# STI1 domain-containing protein (LMXM_08_29_0320) in Leishmania mexicana [E9AM47]

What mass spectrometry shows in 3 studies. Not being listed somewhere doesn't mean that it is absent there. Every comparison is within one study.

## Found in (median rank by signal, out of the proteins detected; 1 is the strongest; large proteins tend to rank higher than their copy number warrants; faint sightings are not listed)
cultured cells | #170 of 500 (1 study)

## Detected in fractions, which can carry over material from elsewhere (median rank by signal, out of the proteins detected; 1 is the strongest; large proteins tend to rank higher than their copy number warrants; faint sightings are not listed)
metacyclic promastigotes, flagella (Leishmania amazonensis with Leishmania mexicana with Leishmania infantum) | #2300 of 9100 (1 study)

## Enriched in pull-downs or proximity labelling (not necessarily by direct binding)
probe 3 pull-down vs DMSO no-probe control — live Leishmania mexicana promastigotes, streptavidin pull-down after click-chemistry labelling — 2.3-fold (n=2)